**Interferon-gamma versus untreated IFNAR-knockout mouse bone marrow-derived macrophages: lipidome**

Bone marrow-derived macrophages from C57BL/6J mice lacking the type I interferon receptor were treated with interferon-gamma for 48 h or left untreated. Interferon-gamma signals through its own receptor and STAT1 to drive classical, pro-inflammatory macrophage activation, independently of IFNAR. Lipids were quantified by direct-infusion shotgun lipidomics.

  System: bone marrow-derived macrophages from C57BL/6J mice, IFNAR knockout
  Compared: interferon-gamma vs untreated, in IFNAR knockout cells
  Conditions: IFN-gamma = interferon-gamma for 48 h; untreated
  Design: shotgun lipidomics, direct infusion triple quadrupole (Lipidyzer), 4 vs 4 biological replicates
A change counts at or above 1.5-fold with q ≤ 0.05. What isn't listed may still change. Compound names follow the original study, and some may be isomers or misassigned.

Of 542 compounds compared, 278 were higher and 13 lower in “IFN-gamma” than in “untreated”.

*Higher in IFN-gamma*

| metabolite | fold change | consistent replicates |
| --- | --- | --- |
| TG 14:0_35:2 | 9.6× | 4/4 |
| TG 14:0_33:1 | 7.5× | 4/4 |
| TG 18:1_31:1 | 7.2× | 4/4 |
| TG 16:1_35:2 | 6.6× | 4/4 |
| TG 14:0_35:1 | 6.6× | 4/4 |
| TG 16:0_31:1 | 6.3× | 4/4 |
| TG 16:0_33:2 | 6× | 4/4 |
| TG 16:1_33:1 | 5.7× | 4/4 |
| TG 18:1_30:1 | 5.4× | 4/4 |
| TG 16:0_33:1 | 5.3× | 4/4 |
| TG 14:0_32:1 | 5.1× | 4/4 |
| TG 18:1_33:1 | 5.1× | 4/4 |
| TG 18:1_31:0 | 5.1× | 4/4 |
| TG 14:0_34:2 | 4.5× | 4/4 |
| TG 16:0_35:2 | 4.5× | 4/4 |
| TG 15:0_34:1 | 4.5× | 4/4 |
| TG 14:0_36:2 | 4.4× | 4/4 |
| TG 18:1_30:0 | 4.4× | 4/4 |
| TG 15:0_36:2 | 4.4× | 4/4 |
| TG 14:0_34:1 | 4.3× | 4/4 |
| TG 18:1_32:1 | 4.3× | 4/4 |
| PC 18:1/14:1 | 4.1× | 4/4 |
| TG 16:1_32:1 | 4.1× | 4/4 |
| TG 20:1_32:1 | 4× | 4/4 |
| TG 16:0_31:0 | 3.9× | 4/4 |
| TG 18:1_32:2 | 3.9× | 4/4 |
| TG 16:0_32:1 | 3.8× | 4/4 |
| TG 20:1_30:0 | 3.8× | 4/4 |
| TG 14:0_33:0 | 3.7× | 4/4 |
| TG 20:1_34:2 | 3.7× | 4/4 |
| TG 16:1_35:1 | 3.6× | 4/4 |
| TG 16:1_34:2 | 3.6× | 4/4 |
| TG 16:1_31:0 | 3.6× | 4/4 |
| TG 16:0_32:2 | 3.6× | 4/4 |
| TG 16:1_30:0 | 3.5× | 4/4 |
| TG 17:0_32:1 | 3.4× | 4/4 |
| TG 18:1_33:0 | 3.4× | 4/4 |
| TG 16:0_34:2 | 3.4× | 4/4 |
| PE 14:0/16:1 | 3.4× | 4/4 |
| TG 16:0_35:1 | 3.4× | 4/4 |
| TG 18:1_34:2 | 3.4× | 4/4 |
| TG 16:0_30:1 | 3.4× | 4/4 |
| TG 16:1_36:2 | 3.4× | 4/4 |
| PE 16:0/16:1 | 3.4× | 4/4 |
| TG 18:2_32:1 | 3.3× | 4/4 |
| TG 16:1_34:1 | 3.3× | 4/4 |
| TG 16:0_37:2 | 3.3× | 4/4 |
| TG 15:0_32:0 | 3.3× | 4/4 |
| TG 22:6_33:1 | 3.3× | 4/4 |
| PC 16:0/14:1 | 3.3× | 4/4 |
| TG 14:0_38:2 | 3.2× | 4/4 |
| TG 18:0_33:1 | 3.2× | 4/4 |
| TG 14:0_32:0 | 3.2× | 4/4 |
| PE 18:0/14:1 | 3.2× | 4/4 |
| TG 18:1_34:1 | 3.1× | 4/4 |
| TG 16:0_30:0 | 3.1× | 4/4 |
| PE 18:1/18:2 | 3.1× | 4/4 |
| TG 14:0_36:1 | 3.1× | 4/4 |
| TG 16:1_32:0 | 3× | 4/4 |
| HexCer 18:1;O2/16:0 | 3× | 4/4 |
| TG 15:0_36:1 | 3× | 4/4 |
| TG 20:1_34:1 | 3× | 4/4 |
| TG 15:0_34:0 | 3× | 4/4 |
| PE 18:1/18:3 | 2.9× | 3/3 |
| TG 18:0_31:0 | 2.9× | 4/4 |
| TG 18:1_32:0 | 2.9× | 4/4 |
| TG 16:0_36:2 | 2.9× | 4/4 |
| TG 16:0_33:0 | 2.9× | 4/4 |
| TG 20:1_32:0 | 2.8× | 4/4 |
| TG 18:1_35:1 | 2.8× | 4/4 |
| TG 18:1_36:2 | 2.8× | 4/4 |
| TG 16:0_34:1 | 2.8× | 4/4 |
| TG 18:1_37:2 | 2.8× | 4/4 |
| TG 18:2_34:1 | 2.8× | 4/4 |
| TG 18:2_36:2 | 2.8× | 4/4 |
| TG 16:1_38:2 | 2.8× | 4/4 |
| TG 20:2_32:1 | 2.8× | 4/4 |
| TG 16:1_33:0 | 2.7× | 4/4 |
| TG 16:0_29:0 | 2.7× | 4/4 |
| PE 14:0/18:1 | 2.7× | 4/4 |
| PC 15:0/16:1 | 2.7× | 4/4 |
| TG 18:2_34:2 | 2.6× | 4/4 |
| TG 17:0_36:2 | 2.6× | 4/4 |
| TG 20:1_36:2 | 2.6× | 4/4 |
| TG 16:0_38:2 | 2.6× | 4/4 |
| PE 18:0/16:1 | 2.6× | 4/4 |
| TG 17:0_34:1 | 2.6× | 4/4 |
| PE 16:0/18:2 | 2.6× | 4/4 |
| TG 14:0_34:0 | 2.5× | 4/4 |
| TG 18:1_37:1 | 2.5× | 4/4 |
| PE 15:0/18:1 | 2.5× | 4/4 |
| PE 18:1/16:1 | 2.5× | 4/4 |
| TG 18:2_32:0 | 2.5× | 4/4 |
| TG 22:6_32:1 | 2.5× | 4/4 |
| PC 15:0/18:1 | 2.4× | 4/4 |
| PE 17:0/16:1 | 2.4× | 4/4 |
| TG 16:0_34:3 | 2.4× | 4/4 |
| TG 18:0_30:0 | 2.4× | 4/4 |
| TG 18:0_32:1 | 2.4× | 4/4 |
| PC 14:0/18:1 | 2.4× | 4/4 |
| TG 18:1_37:3 | 2.4× | 4/4 |
| PC 14:0/16:1 | 2.4× | 4/4 |
| TG 16:0_32:0 | 2.4× | 4/4 |
| TG 18:1_34:3 | 2.4× | 4/4 |
| TG 18:1_38:2 | 2.4× | 4/4 |
| PE O-18:0/16:1 | 2.3× | 4/4 |
| PE 18:1/20:4 | 2.3× | 4/4 |
| TG 18:1_36:3 | 2.3× | 4/4 |
| TG 16:1_36:7 | 2.3× | 4/4 |
| TG 16:0_37:1 | 2.3× | 4/4 |
| TG 17:0_34:2 | 2.3× | 4/4 |
| TG 18:1_40:2 | 2.3× | 4/4 |
| TG 18:1_35:0 | 2.3× | 4/4 |
| TG 16:0_40:2 | 2.3× | 4/4 |
| TG 16:0_37:3 | 2.3× | 4/4 |
| TG 16:1_36:1 | 2.3× | 4/4 |
| TG 16:0_36:3 | 2.3× | 4/4 |
| PC 14:0/14:0 | 2.3× | 4/4 |
| PE 18:1/18:1 | 2.2× | 4/4 |
| PE 18:2/16:1 | 2.2× | 4/4 |
| PE O-16:0/16:1 | 2.2× | 4/4 |
| TG 17:0_32:0 | 2.2× | 4/4 |
| PC 18:1/16:1 | 2.2× | 4/4 |
| PC 17:0/16:1 | 2.2× | 4/4 |
| PE 18:1/22:4 | 2.2× | 4/4 |
| PE 18:0/18:3 | 2.2× | 3/3 |
| TG 16:1_36:3 | 2.2× | 4/4 |
| TG 18:0_34:2 | 2.1× | 4/4 |
| TG 20:2_34:1 | 2.1× | 4/4 |
| PE 16:0/20:4 | 2.1× | 4/4 |
| PE 17:0/18:1 | 2.1× | 4/4 |
| DG 16:1_16:1 | 2.1× | 4/4 |
| HexCer with a 26:0 acyl chain | 2.1× | 4/4 |
| TG 16:1_34:0 | 2.1× | 4/4 |
| DG 14:0_16:0 | 2.1× | 4/4 |
| TG 20:0_34:1 | 2.1× | 4/4 |
| TG 18:1_37:4 | 2.1× | 4/4 |
| TG 20:1_36:3 | 2.1× | 4/4 |
| PE 18:0/18:2 | 2.1× | 4/4 |
| TG 18:1_37:0 | 2.1× | 4/4 |
| TG 16:0_38:1 | 2× | 4/4 |
| TG 22:6_34:2 | 2× | 3/3 |
| TG 20:2_32:0 | 2× | 4/4 |
| TG 16:0_35:0 | 2× | 4/4 |
| DG 16:0_16:1 | 2× | 4/4 |
| TG 17:0_36:1 | 2× | 4/4 |
| HexCer with a 22:1 acyl chain | 2× | 4/4 |
| DG 16:1_18:1 | 2× | 4/4 |
| PE 14:0/20:4 | 2× | 4/4 |
| PE 16:0/18:1 | 2× | 4/4 |
| TG 20:2_36:2 | 2× | 4/4 |
| TG 16:0_36:7 | 1.9× | 4/4 |
| DG 14:0_18:1 | 1.9× | 4/4 |
| TG 18:1_38:6 | 1.9× | 4/4 |
| TG 14:0_36:0 | 1.9× | 4/4 |
| PE 18:1/20:1 | 1.9× | 4/4 |
| TG 17:0_34:0 | 1.9× | 4/4 |
| TG 18:1_34:0 | 1.9× | 4/4 |
| TG 22:6_34:1 | 1.9× | 4/4 |
| LPE 20:4 | 1.9× | 4/4 |
| PE 18:1/22:2 | 1.9× | 4/4 |
| TG 22:5_32:1 | 1.9× | 4/4 |
| PE 16:0/14:0 | 1.9× | 4/4 |
| TG 16:0_36:1 | 1.9× | 4/4 |
| TG 18:0_35:1 | 1.9× | 4/4 |
| TG 18:1_36:1 | 1.9× | 4/4 |
| TG 20:0_36:2 | 1.9× | 4/4 |
| PE 18:2/22:4 | 1.9× | 2/2 |
| PE 17:0/20:4 | 1.9× | 4/4 |
| PE 16:0/22:4 | 1.9× | 4/4 |
| TG 22:5_34:1 | 1.9× | 4/4 |
| TG 20:4_33:1 | 1.8× | 4/4 |
| TG 16:0_37:4 | 1.8× | 4/4 |
| HexCer with a 24:1 acyl chain | 1.8× | 4/4 |
| PE 18:0/15:0 | 1.8× | 4/4 |
| LPE 18:2 | 1.8× | 4/4 |
| TG 18:1_36:4 | 1.8× | 4/4 |
| PC 12:0/18:1 | 1.8× | 4/4 |
| TG 16:0_37:0 | 1.8× | 4/4 |
| TG 16:0_40:8 | 1.8× | 4/4 |
| TG 18:0_33:0 | 1.8× | 4/4 |
| TG 16:0_39:1 | 1.8× | 4/4 |
| PC 14:0/18:2 | 1.8× | 4/4 |
| PE 18:2/18:2 | 1.8× | 4/4 |
| PE O-18:0/18:2 | 1.8× | 4/4 |
| PE 18:2/20:1 | 1.8× | 4/4 |
| HexCer with a 24:0 acyl chain | 1.8× | 4/4 |
| TG 18:1_38:5 | 1.8× | 4/4 |
| TG 20:0_32:0 | 1.8× | 4/4 |
| PE 16:0/16:0 | 1.8× | 4/4 |
| PE 18:0/16:0 | 1.8× | 4/4 |
| TG 15:0_40:7 | 1.8× | 4/4 |
| TG 20:4_34:1 | 1.8× | 4/4 |
| TG 16:0_40:1 | 1.8× | 4/4 |
| PE 18:0/22:4 | 1.8× | 4/4 |
| TG 18:2_34:0 | 1.8× | 4/4 |
| TG 16:0_34:0 | 1.8× | 4/4 |
| TG 18:0_34:1 | 1.8× | 4/4 |
| Cer 18:1;O2/14:0 | 1.8× | 4/4 |
| PC 16:0/16:1 | 1.7× | 4/4 |
| TG 18:1_40:1 | 1.7× | 4/4 |
| TG 22:5_34:2 | 1.7× | 2/2 |
| PE O-16:0/18:1 | 1.7× | 4/4 |
| TG 16:1_38:3 | 1.7× | 4/4 |
| PE O-18:0/18:1 | 1.7× | 4/4 |
| PC 17:0/18:1 | 1.7× | 4/4 |
| TG 18:1_40:7 | 1.7× | 4/4 |
| TG 12:0_36:2 | 1.7× | 2/2 |
| PE 18:1/20:3 | 1.7× | 4/4 |
| TG 20:1_36:1 | 1.7× | 4/4 |
| TG 22:4_34:1 | 1.7× | 4/4 |
| Cer 18:1;O2/16:0 | 1.7× | 4/4 |
| TG 20:4_36:2 | 1.7× | 4/4 |
| HexCer with a 26:1 acyl chain | 1.7× | 4/4 |
| TG 18:2_36:1 | 1.7× | 4/4 |
| PE 18:0/14:0 | 1.7× | 4/4 |
| LPE 16:1 | 1.7× | 4/4 |
| PE O-18:0/18:0 | 1.7× | 4/4 |
| PC 18:2/16:1 | 1.7× | 4/4 |
| TG 20:1_34:0 | 1.7× | 4/4 |
| Cer 18:1;O2/26:1 | 1.7× | 4/4 |
| PE 18:0/20:4 | 1.7× | 4/4 |
| TG 16:1_38:4 | 1.7× | 4/4 |
| TG 22:6_32:0 | 1.7× | 4/4 |
| PE 18:0/22:2 | 1.7× | 4/4 |
| PE O-16:0/18:0 | 1.7× | 4/4 |
| PE 18:0/17:0 | 1.7× | 4/4 |
| PE P-16:0/16:1 | 1.7× | 4/4 |
| TG 17:0_30:0 | 1.7× | 4/4 |
| TG 16:0_38:0 | 1.7× | 4/4 |
| TG 16:0_38:6 | 1.7× | 4/4 |
| PE 18:1/22:6 | 1.7× | 3/3 |
| PC 18:1/20:1 | 1.6× | 4/4 |
| TG 22:5_36:2 | 1.6× | 4/4 |
| TG 18:1_38:4 | 1.6× | 4/4 |
| TG 18:1_40:6 | 1.6× | 4/4 |
| PE 18:1/14:1 | 1.6× | 4/4 |
| TG 20:3_34:1 | 1.6× | 4/4 |
| PC 16:0/18:1 | 1.6× | 4/4 |
| PC 18:0/12:0 | 1.6× | 4/4 |
| TG 18:0_34:3 | 1.6× | 4/4 |
| SM 18:1;O2/16:0 | 1.6× | 4/4 |
| TG 18:1_38:0 | 1.6× | 4/4 |
| TG 22:6_36:2 | 1.6× | 4/4 |
| PC 16:0/14:0 | 1.6× | 4/4 |
| LPE 18:1 | 1.6× | 4/4 |
| TG 16:0_40:7 | 1.6× | 4/4 |
| PE 17:0/22:6 | 1.6× | 4/4 |
| DG 16:0_18:2 | 1.6× | 4/4 |
| PE O-16:0/18:2 | 1.6× | 4/4 |
| PE 18:0/18:1 | 1.6× | 4/4 |
| PC 18:1/18:1 | 1.6× | 4/4 |
| PC 16:0/18:3 | 1.6× | 4/4 |
| PE 18:1/20:2 | 1.6× | 4/4 |
| PE O-16:0/16:0 | 1.6× | 4/4 |
| TG 16:0_38:3 | 1.6× | 4/4 |
| DG 18:0_18:2 | 1.6× | 4/4 |
| TG 18:0_32:0 | 1.6× | 4/4 |
| TG 14:1_36:1 | 1.5× | 4/4 |
| PC 20:0/18:1 | 1.5× | 4/4 |
| TG 22:5_32:0 | 1.5× | 4/4 |
| PC 16:0/18:2 | 1.5× | 4/4 |
| TG 18:2_38:2 | 1.5× | 4/4 |
| TG 16:0_36:0 | 1.5× | 4/4 |
| HexCer with a 22:0 acyl chain | 1.5× | 4/4 |
| TG 20:3_32:0 | 1.5× | 4/4 |
| PC 18:1/18:2 | 1.5× | 4/4 |
| PC 20:0/16:1 | 1.5× | 4/4 |
| DG 18:1_18:1 | 1.5× | 4/4 |
| PC 18:1/18:3 | 1.5× | 4/4 |
| PE O-16:0/20:1 | 1.5× | 4/4 |
| DG 16:0_20:4 | 1.5× | 4/4 |
| PE 16:0/20:2 | 1.5× | 4/4 |
| PE 16:0/20:1 | 1.5× | 4/4 |
| DG 16:0_20:3 | 1.5× | 4/4 |
| PC 18:0/16:1 | 1.5× | 4/4 |
| PC 16:0/20:1 | 1.5× | 4/4 |

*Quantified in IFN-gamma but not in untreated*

| molecule | replicates detected |
| --- | --- |
| TG 18:2_33:1 | 4/4 |

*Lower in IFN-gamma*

| compound | fold change | consistent replicates |
| --- | --- | --- |
| CE 24:1 | 2.6× | 4/4 |
| LPC 18:0 | 2.1× | 4/4 |
| CE 22:4 | 1.9× | 4/4 |
| PC 18:0/22:5 | 1.9× | 4/4 |
| CE 20:3 | 1.8× | 4/4 |
| TG 20:5_36:2 | 1.8× | 3/3 |
| PC 18:0/20:4 | 1.8× | 4/4 |
| TG 22:4_36:2 | 1.7× | 4/4 |
| CE 22:5 | 1.7× | 4/4 |
| PC 18:0/20:3 | 1.7× | 4/4 |
| CE 20:4 | 1.6× | 4/4 |

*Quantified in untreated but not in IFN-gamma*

| name | replicates detected |
| --- | --- |
| Hex2Cer 24:0 | 4/4 |
| Hex2Cer 24:1 | 4/4 |

The strongest increases are in triacylglycerols built from myristic, palmitic and oleic acid chains, several of them 4 to 10-fold. Cholesteryl esters and arachidonate-containing phosphatidylcholine (18:0/20:4) decrease, and two dihexosylceramides were not detected after treatment.